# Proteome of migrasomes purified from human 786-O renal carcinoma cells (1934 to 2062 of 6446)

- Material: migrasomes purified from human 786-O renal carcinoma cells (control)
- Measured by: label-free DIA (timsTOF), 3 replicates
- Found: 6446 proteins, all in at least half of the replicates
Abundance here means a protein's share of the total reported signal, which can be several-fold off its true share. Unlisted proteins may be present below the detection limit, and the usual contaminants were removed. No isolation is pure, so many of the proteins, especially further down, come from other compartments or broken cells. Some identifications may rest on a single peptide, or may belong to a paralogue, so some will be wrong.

symbol	name	amount (ppm)	annotated in
EIF3I	Eukaryotic translation initiation factor 3 subunit I	97	cytoplasm
IDE	Insulin-degrading enzyme	97	cytoplasm and cytosol
CHMP4B	Charged multivesicular body protein 4b	97	cytoplasm and cytosol
LSS	Lanosterol synthase	97	endoplasmic reticulum
SNX3	Sorting nexin-3	97	early endosome and cytoplasmic vesicle
BCAM	Basal cell adhesion molecule	97	cell membrane
BPNT1	3'(2'),5'-bisphosphate nucleotidase 1	97	
DUT	Deoxyuridine 5'-triphosphate nucleotidohydrolase, mitochondrial	97	nucleus and mitochondrion
CUTA	Protein CutA	97	
HNRNPR	Heterogeneous nuclear ribonucleoprotein R	97	nucleus and microsome
COBLL1	Cordon-bleu protein-like 1	96	
TMEM91	Transmembrane protein 91	96	membrane
RAD23B	UV excision repair protein RAD23 homolog B	96	nucleus and cytoplasm
PEF1	Peflin	96	cytoplasm and endoplasmic reticulum
MGRN1	E3 ubiquitin-protein ligase MGRN1	96	early endosome and cytoplasm
AP1G1	AP-1 complex subunit gamma-1	96	Golgi and cytoplasmic vesicle
FLAD1	FAD synthase	96	mitochondrion and cytoplasm
ITPR3	Inositol 1,4,5-trisphosphate-gated calcium channel ITPR3	96	endoplasmic reticulum and cytoplasmic vesicle
MPHOSPH10	U3 small nucleolar ribonucleoprotein protein MPP10	96	nucleus and nucleolus
NDUFS4	NADH dehydrogenase [ubiquinone] iron-sulfur protein 4, mitochondrial	96	mitochondrion
MRPL40	Large ribosomal subunit protein mL40	96	mitochondrion
TRMT11	tRNA (guanine(10)-N(2))-methyltransferase TRMT11	96	cytoplasm
SHMT1	Serine hydroxymethyltransferase, cytosolic	96	cytoplasm
RAD51D	DNA repair protein RAD51 homolog 4	96	nucleus and cytoplasm
SFPQ	Splicing factor, proline- and glutamine-rich	95	nucleus and cytoplasm
NSF	Vesicle-fusing ATPase	95	cytoplasm
SMC4	Structural maintenance of chromosomes protein 4	95	nucleus and cytoplasm
PEA15	Astrocytic phosphoprotein PEA-15	95	cytoplasm
CSNK1G1	Casein kinase I isoform gamma-1	95	cytoplasm
EHBP1L1	EH domain-binding protein 1-like protein 1	95	endosome
LUC7L2	Putative RNA-binding protein Luc7-like 2	95	nucleus and nucleoplasm
RICTOR	Rapamycin-insensitive companion of mTOR	95	cell membrane and endoplasmic reticulum
SMAD4	Mothers against decapentaplegic homolog 4	95	cytoplasm and nucleus
OLA1	Obg-like ATPase 1	95	cytoplasm and nucleus
TMEM109	Voltage-gated monoatomic cation channel TMEM109	95	nucleus and endoplasmic reticulum
FAHD1	Oxaloacetate tautomerase FAHD1, mitochondrial	95	mitochondrion and cytoplasm
ATP6V0D1	V-type proton ATPase subunit d 1	95	membrane and lysosome
NOMO3/NOMO2	BOS complex subunit NOMO3	94	endoplasmic reticulum
SH3KBP1	SH3 domain-containing kinase-binding protein 1	94	cytoplasm and cytoskeleton
ARHGEF2	Rho guanine nucleotide exchange factor 2	94	cytoplasm and cytoskeleton
COASY	Bifunctional coenzyme A synthase	94	cytoplasm and mitochondrion
VAMP8	Vesicle-associated membrane protein 8	94	lysosome and early endosome membrane
TMPO	Lamina-associated polypeptide 2, isoform alpha	94	nucleus and chromosome
NPHP3	Nephrocystin-3	94	cell projection and cilium
PLEKHO2	Pleckstrin homology domain-containing family O member 2	94	
SNRPD2	Small nuclear ribonucleoprotein Sm D2	94	cytoplasm and cytosol
MMUT	Methylmalonyl-CoA mutase, mitochondrial	94	mitochondrion and cytoplasm
DYNLT3	Dynein light chain Tctex-type 3	94	nucleus and cytoplasm
CTTN	Src substrate cortactin	94	cytoplasm and cytoskeleton
PLAA	Phospholipase A-2-activating protein	94	nucleus and cytoplasm
EPB41	Protein 4.1	94	cytoplasm and cytoskeleton
CLDN1	Claudin-1	94	cell junction and tight junction
SMC1A	Structural maintenance of chromosomes protein 1A	94	nucleus and chromosome
TMEM97	Sigma intracellular receptor 2	94	rough endoplasmic reticulum membrane and nucleus
ETF1	Eukaryotic peptide chain release factor subunit 1	94	cytoplasm
COPS6	COP9 signalosome complex subunit 6	94	nucleus and cytoplasm
EPN1	Epsin-1	93	cytoplasm and cell membrane
PTCD1	Pentatricopeptide repeat-containing protein 1, mitochondrial	93	mitochondrion
IGFBP3	Insulin-like growth factor-binding protein 3	93	secreted and nucleus
GUK1	Guanylate kinase	93	photoreceptor inner segment and cytoplasm
ESF1	ESF1 homolog	93	nucleus and nucleolus
GOLM2	Protein GOLM2	93	membrane
SCO2	Protein SCO2 homolog, mitochondrial	93	mitochondrion
RELA	Transcription factor p65	93	nucleus and cytoplasm
PRNP	Major prion protein	93	cell membrane and Golgi
ATG9A	Autophagy-related protein 9A	93	preautophagosomal structure membrane and cytoplasmic vesicle
ATPAF2	ATP synthase mitochondrial F1 complex assembly factor 2	93	mitochondrion
MECR	Enoyl-[acyl-carrier-protein] reductase, mitochondrial	93	mitochondrion and cytoplasm
TMEM41A	Transmembrane protein 41A	92	membrane
MAP2K3	Dual specificity mitogen-activated protein kinase kinase 3	92	
COA6	Cytochrome c oxidase assembly factor 6 homolog	92	mitochondrion
DOP1B	Protein DOP1B	92	early endosome membrane and Golgi
MOB3A	MOB kinase activator 3A	92	
EEFSEC	Selenocysteine-specific elongation factor	92	cytoplasm and nucleus
NUMB	Protein numb homolog	92	cell membrane and endosome membrane
TFB1M	Dimethyladenosine transferase 1, mitochondrial	92	mitochondrion
MIX23	Protein MIX23	92	
MPRIP	Myosin phosphatase Rho-interacting protein	92	cytoplasm and cytoskeleton
DNM1L	Dynamin-1-like protein	92	cytoplasm and cytosol
DPP3	Dipeptidyl peptidase 3	92	cytoplasm and cytosol
CEP131	Centrosomal protein of 131 kDa	92	cytoplasm and cytoskeleton
STK38	Serine/threonine-protein kinase 38	92	nucleus and cytoplasm
MTX1	Metaxin-1	92	membrane and mitochondrion
BTN3A2	Butyrophilin subfamily 3 member A2	92	cell membrane
NARS1	Asparagine--tRNA ligase, cytoplasmic	92	cytoplasm
NUP62	Nuclear pore glycoprotein p62	91	nucleus and nuclear pore complex
MRPS34	Small ribosomal subunit protein mS34	91	mitochondrion
AHSA1	Activator of 90 kDa heat shock protein ATPase homolog 1	91	cytoplasm and cytosol
CNEP1R1	Nuclear envelope phosphatase-regulatory subunit 1	91	nucleus and cytoplasm
UTP11	Probable U3 small nucleolar RNA-associated protein 11	91	nucleus and nucleolus
RCC1L	RCC1-like G exchanging factor-like protein	91	mitochondrion
LRRC57	Leucine-rich repeat-containing protein 57	91	membrane
IFIT1	Antiviral innate immune response effector IFIT1	91	cytoplasm
ETHE1	Persulfide dioxygenase ETHE1, mitochondrial	91	cytoplasm and nucleus
SMPD4	Sphingomyelin phosphodiesterase 4	91	endoplasmic reticulum and Golgi
POLR2B	DNA-directed RNA polymerase II subunit RPB2	91	nucleus
FAU	Ubiquitin-like FUBI-ribosomal protein eS30 fusion protein	91	cytoplasm and nucleus
CRK	Adapter molecule crk	91	cytoplasm and cell membrane
AK1	Adenylate kinase isoenzyme 1	91	cytoplasm
CHST3	Carbohydrate sulfotransferase 3	91	Golgi
RSF1	Remodeling and spacing factor 1	91	nucleus
PPP1R14B	Protein phosphatase 1 regulatory subunit 14B	91	cytoplasm
ERAL1	GTPase Era, mitochondrial	90	mitochondrion
YTHDF3	YTH domain-containing family protein 3	90	cytoplasm and cytosol
UEVLD	Ubiquitin-conjugating enzyme E2 variant 3	90	
MCTS1	Malignant T-cell-amplified sequence 1	90	cytoplasm
BICC1	Protein bicaudal C homolog 1	90	cytoplasm
ITM2C	Integral membrane protein 2C	90	lysosome and cell membrane
NCK1	SH2/SH3 adapter protein NCK1	90	cytoplasm and endoplasmic reticulum
TTC1	Tetratricopeptide repeat protein 1	90	
GOLGA2	Golgin subfamily A member 2	90	Golgi and endoplasmic reticulum
SNRPGP15/SNRPG	Putative small nuclear ribonucleoprotein G-like protein 15	90	nucleus
PPIL3	Peptidyl-prolyl cis-trans isomerase-like 3	89	
RIC8A	Chaperone Ric-8A	89	cytoplasm and cell cortex
LUZP1	Leucine zipper protein 1	89	cytoplasm and cytoskeleton
PGM3	Phosphoacetylglucosamine mutase	89	
DPP9	Dipeptidyl peptidase 9	89	cytoplasm and cytosol
SRSF1	Serine/arginine-rich splicing factor 1	89	cytoplasm and nucleus
GPAM	Glycerol-3-phosphate acyltransferase 1, mitochondrial	89	mitochondrion
MPZL1	Myelin protein zero-like protein 1	89	membrane
NOP56	Nucleolar protein 56	89	nucleus and nucleolus
DHTKD1	2-oxoadipate dehydrogenase complex component E1	89	mitochondrion
PFAS	Phosphoribosylformylglycinamidine synthase	89	cytoplasm
ARHGEF7	Rho guanine nucleotide exchange factor 7	89	cell junction and focal adhesion
SUPT16H	FACT complex subunit SPT16	89	nucleus and chromosome
LYPLA1	Acyl-protein thioesterase 1	88	cytoplasm and cell membrane
LPCAT2	Lysophosphatidylcholine acyltransferase 2	88	endoplasmic reticulum and Golgi
MALSU1	Mitochondrial assembly of ribosomal large subunit protein 1	88	mitochondrion
CTPS1	CTP synthase 1	88	cytoplasm and cytosol